Title: ehs-1 (EHS-1), Caenorhabditis elegans

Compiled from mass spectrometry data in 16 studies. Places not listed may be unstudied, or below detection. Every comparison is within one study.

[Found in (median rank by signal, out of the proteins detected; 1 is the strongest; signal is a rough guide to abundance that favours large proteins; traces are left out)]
  dauer larva — no. 1500 of 3100 (1 study)
  whole animal — no. 2000 of 5200 (2 studies, 1900 to 2100)
  whole organism — no. 1800 of 4100 (6 studies, 1400 to 3100)
  whole body — no. 2600 of 5100 (3 studies, 1000 to 2900)
  young adult — no. 2900 of 5200 (2 studies, 2800 to 3000)

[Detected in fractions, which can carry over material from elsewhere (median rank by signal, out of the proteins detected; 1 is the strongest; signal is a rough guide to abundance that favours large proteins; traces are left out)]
  whole-animal lysate, soluble fraction — no. 800 of 4000 (1 study)

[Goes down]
  whole daf-2(e1370) mutant Caenorhabditis elegans larvae | L3 larvae (exiting dauer) vs dauer larvae | 7.3× (n=3)
  insoluble protein aggregates from Caenorhabditis elegans | day 6 vs day 0, wild type | quantified only in wt D0 (n=3)